GLTP (Uncharacterized protein), Canis lupus

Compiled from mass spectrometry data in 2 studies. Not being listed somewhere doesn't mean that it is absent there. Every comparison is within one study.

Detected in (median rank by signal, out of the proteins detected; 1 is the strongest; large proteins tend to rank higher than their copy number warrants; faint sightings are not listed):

endothelial colony-forming cells; rank 2400 of 7200 (1 study)

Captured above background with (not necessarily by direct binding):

anti-GFP pull-downs from MDCK-C7 cells expressing tagged human claudins or GFP | claudin 12 pull-down vs GFP alone | 2.5× (n=4)
anti-GFP pull-downs from MDCK-C7 cells expressing tagged human claudins or GFP | claudin 18.2 pull-down vs GFP alone | 2.5× (n=4)
anti-GFP pull-downs from MDCK-C7 cells expressing tagged human claudins or GFP | claudin 5 pull-down vs GFP alone | 2.1× (n=4)